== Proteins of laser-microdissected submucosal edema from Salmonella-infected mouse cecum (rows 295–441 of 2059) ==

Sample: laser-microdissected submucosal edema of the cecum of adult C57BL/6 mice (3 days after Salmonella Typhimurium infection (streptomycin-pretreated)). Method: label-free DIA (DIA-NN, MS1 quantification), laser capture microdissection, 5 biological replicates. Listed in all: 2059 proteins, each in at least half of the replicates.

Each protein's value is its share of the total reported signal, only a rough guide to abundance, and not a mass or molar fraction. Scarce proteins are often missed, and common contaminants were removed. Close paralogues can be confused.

{"rank": 295, "gene": "Rpl3", "accession": "P27659", "abundance (ppm)": 440, "detected in": "5/5"}
{"rank": 296, "gene": "H2az1/H2az2", "accession": "P0C0S6", "abundance (ppm)": 440, "detected in": "5/5"}
{"rank": 297, "gene": "Serpina1a/Serpina1c", "accession": "P07758", "abundance (ppm)": 440, "detected in": "5/5"}
{"rank": 298, "gene": "Eef2", "accession": "P58252", "abundance (ppm)": 440, "detected in": "5/5"}
{"rank": 299, "gene": "Hcls1", "accession": "P49710", "abundance (ppm)": 430, "detected in": "5/5"}
{"rank": 300, "gene": "Rab6a", "accession": "P35279", "abundance (ppm)": 430, "detected in": "5/5"}
{"rank": 301, "gene": "Fubp1", "accession": "Q91WJ8", "abundance (ppm)": 430, "detected in": "5/5"}
{"rank": 302, "gene": "Vwa5a", "accession": "Q99KC8", "abundance (ppm)": 430, "detected in": "5/5"}
{"rank": 303, "gene": "Tgfbi", "accession": "P82198", "abundance (ppm)": 430, "detected in": "5/5"}
{"rank": 304, "gene": "S100a13", "accession": "P97352", "abundance (ppm)": 430, "detected in": "5/5"}
{"rank": 305, "gene": "Itgb2", "accession": "P11835", "abundance (ppm)": 430, "detected in": "5/5"}
{"rank": 306, "gene": "Canx", "accession": "P35564", "abundance (ppm)": 420, "detected in": "5/5"}
{"rank": 307, "gene": "Hnrnpa1", "accession": "P49312", "abundance (ppm)": 420, "detected in": "5/5"}
{"rank": 308, "gene": "Snu13", "accession": "Q9D0T1", "abundance (ppm)": 420, "detected in": "5/5"}
{"rank": 309, "gene": "Hspb1", "accession": "P14602", "abundance (ppm)": 420, "detected in": "5/5"}
{"rank": 310, "gene": "Saa3", "accession": "P04918", "abundance (ppm)": 420, "detected in": "5/5"}
{"rank": 311, "gene": "Tmod3", "accession": "Q9JHJ0", "abundance (ppm)": 410, "detected in": "5/5"}
{"rank": 312, "gene": "Rps20", "accession": "P60867", "abundance (ppm)": 410, "detected in": "5/5"}
{"rank": 313, "gene": "Iqgap1", "accession": "Q9JKF1", "abundance (ppm)": 410, "detected in": "5/5"}
{"rank": 314, "gene": "Lamp2", "accession": "P17047", "abundance (ppm)": 400, "detected in": "5/5"}
{"rank": 315, "gene": "Rpl8", "accession": "P62918", "abundance (ppm)": 400, "detected in": "5/5"}
{"rank": 316, "gene": "Agr2", "accession": "O88312", "abundance (ppm)": 400, "detected in": "5/5"}
{"rank": 317, "gene": "Tnxb", "accession": "A0A571BG59", "abundance (ppm)": 400, "detected in": "5/5"}
{"rank": 318, "gene": "Tuba4a/Tuba1c/Tuba8", "accession": "P68368", "abundance (ppm)": 400, "detected in": "5/5"}
{"rank": 319, "gene": "Rpn1", "accession": "Q91YQ5", "abundance (ppm)": 400, "detected in": "5/5"}
{"rank": 320, "gene": "S100a8", "accession": "P27005", "abundance (ppm)": 400, "detected in": "5/5"}
{"rank": 321, "gene": "Dlst", "accession": "Q9D2G2", "abundance (ppm)": 390, "detected in": "5/5"}
{"rank": 322, "gene": "Cox5b", "accession": "P19536", "abundance (ppm)": 390, "detected in": "5/5"}
{"rank": 323, "gene": "Pgrmc1", "accession": "O55022", "abundance (ppm)": 390, "detected in": "5/5"}
{"rank": 324, "gene": "Tmed10", "accession": "Q9D1D4", "abundance (ppm)": 380, "detected in": "5/5"}
{"rank": 325, "gene": "Rap2b/Rap2c", "accession": "P61226", "abundance (ppm)": 380, "detected in": "5/5"}
{"rank": 326, "gene": "Krt18", "accession": "P05784", "abundance (ppm)": 380, "detected in": "4/5"}
{"rank": 327, "gene": "Ran", "accession": "P62827", "abundance (ppm)": 380, "detected in": "5/5"}
{"rank": 328, "gene": "Clta", "accession": "O08585", "abundance (ppm)": 370, "detected in": "5/5"}
{"rank": 329, "gene": "Nme1/Nme2", "accession": "P15532", "abundance (ppm)": 370, "detected in": "5/5"}
{"rank": 330, "gene": "Eif2s1", "accession": "Q6ZWX6", "abundance (ppm)": 370, "detected in": "5/5"}
{"rank": 331, "gene": "Rpl34", "accession": "Q9D1R9", "abundance (ppm)": 370, "detected in": "5/5"}
{"rank": 332, "gene": "Psma2", "accession": "P49722", "abundance (ppm)": 370, "detected in": "5/5"}
{"rank": 333, "gene": "Ssr1", "accession": "Q9CY50", "abundance (ppm)": 370, "detected in": "5/5"}
{"rank": 334, "gene": "Rps3a", "accession": "P97351", "abundance (ppm)": 370, "detected in": "5/5"}
{"rank": 335, "gene": "Rps8", "accession": "P62242", "abundance (ppm)": 360, "detected in": "5/5"}
{"rank": 336, "gene": "Actn1", "accession": "Q7TPR4", "abundance (ppm)": 360, "detected in": "5/5"}
{"rank": 337, "gene": "Ndufa13", "accession": "Q9ERS2", "abundance (ppm)": 360, "detected in": "5/5"}
{"rank": 338, "gene": "Npm1", "accession": "Q61937", "abundance (ppm)": 360, "detected in": "5/5"}
{"rank": 339, "gene": "Pdcd6ip", "accession": "Q9WU78", "abundance (ppm)": 360, "detected in": "5/5"}
{"rank": 340, "gene": "Bst2", "accession": "Q8R2Q8", "abundance (ppm)": 360, "detected in": "5/5"}
{"rank": 341, "gene": "Dstn", "accession": "Q9R0P5", "abundance (ppm)": 360, "detected in": "5/5"}
{"rank": 342, "gene": "Rps11", "accession": "P62281", "abundance (ppm)": 360, "detected in": "5/5"}
{"rank": 343, "gene": "Thy1", "accession": "P01831", "abundance (ppm)": 360, "detected in": "5/5"}
{"rank": 344, "gene": "Glud1", "accession": "P26443", "abundance (ppm)": 350, "detected in": "5/5"}
{"rank": 345, "gene": "Cd68", "accession": "P31996", "abundance (ppm)": 350, "detected in": "5/5"}
{"rank": 346, "gene": "Ppib", "accession": "P24369", "abundance (ppm)": 350, "detected in": "5/5"}
{"rank": 347, "gene": "Apob", "accession": "E9Q414", "abundance (ppm)": 350, "detected in": "5/5"}
{"rank": 348, "gene": "Smtn", "accession": "Q921U8", "abundance (ppm)": 350, "detected in": "4/5"}
{"rank": 349, "gene": "Cct6a", "accession": "P80317", "abundance (ppm)": 350, "detected in": "5/5"}
{"rank": 350, "gene": "Atp2a2", "accession": "O55143", "abundance (ppm)": 350, "detected in": "5/5"}
{"rank": 351, "gene": "Tmed9", "accession": "Q99KF1", "abundance (ppm)": 340, "detected in": "5/5"}
{"rank": 352, "gene": "Kng1", "accession": "O08677", "abundance (ppm)": 340, "detected in": "5/5"}
{"rank": 353, "gene": "Plbd1", "accession": "Q8VCI0", "abundance (ppm)": 340, "detected in": "5/5"}
{"rank": 354, "gene": "P4hb", "accession": "P09103", "abundance (ppm)": 340, "detected in": "5/5"}
{"rank": 355, "gene": "H2-K1", "accession": "P01901", "abundance (ppm)": 340, "detected in": "5/5"}
{"rank": 356, "gene": "Kras", "accession": "P32883", "abundance (ppm)": 340, "detected in": "5/5"}
{"rank": 357, "gene": "Etfb", "accession": "Q9DCW4", "abundance (ppm)": 340, "detected in": "5/5"}
{"rank": 358, "gene": "Nsf", "accession": "P46460", "abundance (ppm)": 340, "detected in": "5/5"}
{"rank": 359, "gene": "Psma3", "accession": "O70435", "abundance (ppm)": 340, "detected in": "5/5"}
{"rank": 360, "gene": "Anp32a", "accession": "O35381", "abundance (ppm)": 340, "detected in": "5/5"}
{"rank": 361, "gene": "C4b", "accession": "P01029", "abundance (ppm)": 330, "detected in": "5/5"}
{"rank": 362, "gene": "Sec61b", "accession": "Q9CQS8", "abundance (ppm)": 330, "detected in": "5/5"}
{"rank": 363, "gene": "Apoc4", "accession": "Q61268", "abundance (ppm)": 330, "detected in": "5/5"}
{"rank": 364, "gene": "Anxa4", "accession": "P97429", "abundance (ppm)": 330, "detected in": "5/5"}
{"rank": 365, "gene": "Slc25a5", "accession": "P51881", "abundance (ppm)": 330, "detected in": "5/5"}
{"rank": 366, "gene": "Snrpf", "accession": "P62307", "abundance (ppm)": 330, "detected in": "5/5"}
{"rank": 367, "gene": "Gbp5", "accession": "Q8CFB4", "abundance (ppm)": 330, "detected in": "5/5"}
{"rank": 368, "gene": "Glipr2", "accession": "Q9CYL5", "abundance (ppm)": 330, "detected in": "5/5"}
{"rank": 369, "gene": "Rpl5", "accession": "P47962", "abundance (ppm)": 330, "detected in": "5/5"}
{"rank": 370, "gene": "Set", "accession": "Q9EQU5", "abundance (ppm)": 330, "detected in": "5/5"}
{"rank": 371, "gene": "Trim28", "accession": "Q62318", "abundance (ppm)": 330, "detected in": "5/5"}
{"rank": 372, "gene": "Apoc3", "accession": "P33622", "abundance (ppm)": 330, "detected in": "5/5"}
{"rank": 373, "gene": "S100a11", "accession": "P50543", "abundance (ppm)": 330, "detected in": "5/5"}
{"rank": 374, "gene": "Cdh17", "accession": "Q9R100", "abundance (ppm)": 320, "detected in": "5/5"}
{"rank": 375, "gene": "Hk1", "accession": "P17710", "abundance (ppm)": 320, "detected in": "5/5"}
{"rank": 376, "gene": "Psmb7", "accession": "P70195", "abundance (ppm)": 320, "detected in": "5/5"}
{"rank": 377, "gene": "Vapa", "accession": "Q9WV55", "abundance (ppm)": 320, "detected in": "5/5"}
{"rank": 378, "gene": "Uqcrc2", "accession": "Q9DB77", "abundance (ppm)": 320, "detected in": "5/5"}
{"rank": 379, "gene": "Nop58", "accession": "Q6DFW4", "abundance (ppm)": 320, "detected in": "5/5"}
{"rank": 380, "gene": "Upf1", "accession": "Q9EPU0", "abundance (ppm)": 310, "detected in": "5/5"}
{"rank": 381, "gene": "Uqcrb", "accession": "Q9D855", "abundance (ppm)": 310, "detected in": "5/5"}
{"rank": 382, "gene": "Saa1", "accession": "P05366", "abundance (ppm)": 310, "detected in": "5/5"}
{"rank": 383, "gene": "Pyhin1", "accession": "Q8BV49", "abundance (ppm)": 310, "detected in": "5/5"}
{"rank": 384, "gene": "Pa2g4", "accession": "P50580", "abundance (ppm)": 310, "detected in": "5/5"}
{"rank": 385, "gene": "Hsd11b1", "accession": "P50172", "abundance (ppm)": 310, "detected in": "5/5"}
{"rank": 386, "gene": "Cs", "accession": "Q9CZU6", "abundance (ppm)": 310, "detected in": "5/5"}
{"rank": 387, "gene": "Lrp1", "accession": "Q91ZX7", "abundance (ppm)": 310, "detected in": "5/5"}
{"rank": 388, "gene": "Actn4", "accession": "P57780", "abundance (ppm)": 310, "detected in": "5/5"}
{"rank": 389, "gene": "Mdh2", "accession": "P08249", "abundance (ppm)": 310, "detected in": "5/5"}
{"rank": 390, "gene": "Hyou1", "accession": "Q9JKR6", "abundance (ppm)": 300, "detected in": "5/5"}
{"rank": 391, "gene": "Tpm4", "accession": "Q6IRU2", "abundance (ppm)": 300, "detected in": "5/5"}
{"rank": 392, "gene": "Myo1f", "accession": "Q8CG29", "abundance (ppm)": 300, "detected in": "5/5"}
{"rank": 393, "gene": "Srrm2", "accession": "Q8BTI8", "abundance (ppm)": 300, "detected in": "5/5"}
{"rank": 394, "gene": "Hcfc1", "accession": "Q61191", "abundance (ppm)": 300, "detected in": "5/5"}
{"rank": 395, "gene": "Gdi2", "accession": "Q61598", "abundance (ppm)": 300, "detected in": "5/5"}
{"rank": 396, "gene": "Ppp1r12a", "accession": "Q9DBR7", "abundance (ppm)": 300, "detected in": "5/5"}
{"rank": 397, "gene": "Rpl35a", "accession": "O55142", "abundance (ppm)": 300, "detected in": "5/5"}
{"rank": 398, "gene": "Ltbp4", "accession": "Q8K4G1", "abundance (ppm)": 300, "detected in": "5/5"}
{"rank": 399, "gene": "Gng12", "accession": "Q9DAS9", "abundance (ppm)": 300, "detected in": "5/5"}
{"rank": 400, "gene": "Ctsg", "accession": "P28293", "abundance (ppm)": 300, "detected in": "5/5"}
{"rank": 401, "gene": "Zbp1", "accession": "Q9QY24", "abundance (ppm)": 290, "detected in": "5/5"}
{"rank": 402, "gene": "Sec31a", "accession": "Q3UPL0", "abundance (ppm)": 290, "detected in": "5/5"}
{"rank": 403, "gene": "Alox5ap", "accession": "P30355", "abundance (ppm)": 290, "detected in": "5/5"}
{"rank": 404, "gene": "Ruvbl2", "accession": "Q9WTM5", "abundance (ppm)": 290, "detected in": "5/5"}
{"rank": 405, "gene": "Snrpd2", "accession": "P62317", "abundance (ppm)": 290, "detected in": "5/5"}
{"rank": 406, "gene": "Tgtp2/Tgtp1", "accession": "Q3T9E4", "abundance (ppm)": 290, "detected in": "5/5"}
{"rank": 407, "gene": "Fbl", "accession": "P35550", "abundance (ppm)": 290, "detected in": "5/5"}
{"rank": 408, "gene": "Hspa1l", "accession": "P16627", "abundance (ppm)": 290, "detected in": "5/5"}
{"rank": 409, "gene": "Rpl15", "accession": "Q9CZM2", "abundance (ppm)": 290, "detected in": "5/5"}
{"rank": 410, "gene": "Phb2", "accession": "O35129", "abundance (ppm)": 290, "detected in": "5/5"}
{"rank": 411, "gene": "Ifitm3", "accession": "Q9CQW9", "abundance (ppm)": 290, "detected in": "5/5"}
{"rank": 412, "gene": "Scp2", "accession": "P32020", "abundance (ppm)": 290, "detected in": "5/5"}
{"rank": 413, "gene": "Lasp1", "accession": "Q61792", "abundance (ppm)": 290, "detected in": "5/5"}
{"rank": 414, "gene": "Rps17", "accession": "P63276", "abundance (ppm)": 280, "detected in": "5/5"}
{"rank": 415, "gene": "Rpl31", "accession": "P62900", "abundance (ppm)": 280, "detected in": "5/5"}
{"rank": 416, "gene": "Cct2", "accession": "P80314", "abundance (ppm)": 280, "detected in": "5/5"}
{"rank": 417, "gene": "Cp", "accession": "Q61147", "abundance (ppm)": 280, "detected in": "5/5"}
{"rank": 418, "gene": "Apoh", "accession": "Q01339", "abundance (ppm)": 280, "detected in": "5/5"}
{"rank": 419, "gene": "Ywhab", "accession": "Q9CQV8", "abundance (ppm)": 280, "detected in": "5/5"}
{"rank": 420, "gene": "Rps28", "accession": "P62858", "abundance (ppm)": 280, "detected in": "5/5"}
{"rank": 421, "gene": "Msn", "accession": "P26041", "abundance (ppm)": 280, "detected in": "5/5"}
{"rank": 422, "gene": "Rab14", "accession": "Q91V41", "abundance (ppm)": 280, "detected in": "5/5"}
{"rank": 423, "gene": "Slc25a3", "accession": "Q8VEM8", "abundance (ppm)": 280, "detected in": "5/5"}
{"rank": 424, "gene": "Syncrip", "accession": "Q7TMK9", "abundance (ppm)": 280, "detected in": "5/5"}
{"rank": 425, "gene": "Tufm", "accession": "Q8BFR5", "abundance (ppm)": 280, "detected in": "5/5"}
{"rank": 426, "gene": "Arcn1", "accession": "Q5XJY5", "abundance (ppm)": 280, "detected in": "5/5"}
{"rank": 427, "gene": "Psma7", "accession": "Q9Z2U0", "abundance (ppm)": 280, "detected in": "5/5"}
{"rank": 428, "gene": "Por", "accession": "P37040", "abundance (ppm)": 280, "detected in": "5/5"}
{"rank": 429, "gene": "Got2", "accession": "P05202", "abundance (ppm)": 280, "detected in": "5/5"}
{"rank": 430, "gene": "Copa", "accession": "Q8CIE6", "abundance (ppm)": 280, "detected in": "5/5"}
{"rank": 431, "gene": "Rps10", "accession": "P63325", "abundance (ppm)": 270, "detected in": "5/5"}
{"rank": 432, "gene": "Cavin3", "accession": "Q91VJ2", "abundance (ppm)": 270, "detected in": "5/5"}
{"rank": 433, "gene": "Cct3", "accession": "P80318", "abundance (ppm)": 270, "detected in": "5/5"}
{"rank": 434, "gene": "Cycs", "accession": "P62897", "abundance (ppm)": 270, "detected in": "5/5"}
{"rank": 435, "gene": "Serping1", "accession": "P97290", "abundance (ppm)": 270, "detected in": "5/5"}
{"rank": 436, "gene": "Fbln2", "accession": "P37889", "abundance (ppm)": 270, "detected in": "5/5"}
{"rank": 437, "gene": "Lmnb2", "accession": "P21619", "abundance (ppm)": 270, "detected in": "5/5"}
{"rank": 438, "gene": "Copb2", "accession": "O55029", "abundance (ppm)": 270, "detected in": "5/5"}
{"rank": 439, "gene": "Ndufa2", "accession": "Q9CQ75", "abundance (ppm)": 260, "detected in": "5/5"}
{"rank": 440, "gene": "Atp5f1e", "accession": "P56382", "abundance (ppm)": 260, "detected in": "5/5"}
{"rank": 441, "gene": "Cavin1", "accession": "O54724", "abundance (ppm)": 260, "detected in": "5/5"}